== Rattus norvegicus NADH dehydrogenase [ubiquinone] 1 beta subcomplex subunit 3 (Ndufb3l1) [M0RA24] ==

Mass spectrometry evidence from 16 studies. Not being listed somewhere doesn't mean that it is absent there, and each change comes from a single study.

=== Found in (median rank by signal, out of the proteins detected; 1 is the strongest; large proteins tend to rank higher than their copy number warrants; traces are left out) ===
• cerebral cortex [#440 of 3900 (1 study)]
• medial prefrontal cortex [#530 of 4500 (1 study)]
• nucleus accumbens [#550 of 4600 (1 study)]
• hippocampus [#880 of 3800 (4 studies, 300 to 1800)]
• primary hepatocytes [#820 of 2200 (1 study)]
• plantaris muscle [#600 of 1100 (1 study)]
• spinal dorsal horn [#810 of 1700 (1 study)]
• medial amygdala [#1400 of 4500 (1 study)]
• frontal cortex [#1700 of 6700 (1 study)]
• cortical neurons [#1700 of 4700 (1 study)]
• liver [#1600 of 3700 (3 studies, 1000 to 1800)]
• INS-1 cells [#3100 of 5000 (1 study)]
• cultured neuronal cells [#3800 of 6300 (1 study)]

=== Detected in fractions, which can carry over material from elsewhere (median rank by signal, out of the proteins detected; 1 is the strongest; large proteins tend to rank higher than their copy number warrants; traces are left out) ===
• frontal cortex, synaptosomes [#1000 of 6700 (1 study)]